Plasmodium RESA N-terminal domain-containing protein (PF3D7_1201000) in Plasmodium falciparum

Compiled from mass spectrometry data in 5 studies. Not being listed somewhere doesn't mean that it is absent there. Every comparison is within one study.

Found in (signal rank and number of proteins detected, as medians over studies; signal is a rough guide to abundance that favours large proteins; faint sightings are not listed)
asexual blood stage (Plasmodium falciparum with Homo sapiens)	no. 260 of 5900 (1 study)
gametocytes	no. 280 of 4300 (1 study)
cultured cells	no. 590 of 3800 (2 studies, 180 to 1000)
cultured cells (Plasmodium falciparum with Homo sapiens)	no. 580 of 2500 (1 study)

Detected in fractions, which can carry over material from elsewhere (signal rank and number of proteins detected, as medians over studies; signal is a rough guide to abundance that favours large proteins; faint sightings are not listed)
gametocytes, 35-45% sucrose fraction	no. 510 of 1700 (1 study)

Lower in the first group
DPL deletion vs wild type, day 6, in Plasmodium falciparum IGP2 gametocytes in cultured human red blood cells: 1.7-fold (n=4)
DPL deletion vs wild type, day 9, in Plasmodium falciparum IGP2 gametocytes in cultured human red blood cells: 1.5-fold (n=4)
DPL deletion vs wild type, day 12, in Plasmodium falciparum IGP2 gametocytes in cultured human red blood cells: 1.6-fold (n=4)